# Bos taurus BoLA-DQB BoLa class II histocompatibility antigen, DQB*0101 beta chain

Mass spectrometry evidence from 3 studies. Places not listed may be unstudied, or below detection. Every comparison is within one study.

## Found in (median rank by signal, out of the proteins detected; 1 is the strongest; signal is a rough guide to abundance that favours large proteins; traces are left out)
testis  no. 2800 of 4400 (1 study)
kidney  no. 3100 of 5200 (1 study)

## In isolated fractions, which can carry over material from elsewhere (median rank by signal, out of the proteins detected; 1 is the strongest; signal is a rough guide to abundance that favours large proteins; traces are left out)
BL20 cells, extracellular vesicles (Bos taurus with Theileria annulata)  no. 180 of 810 (1 study)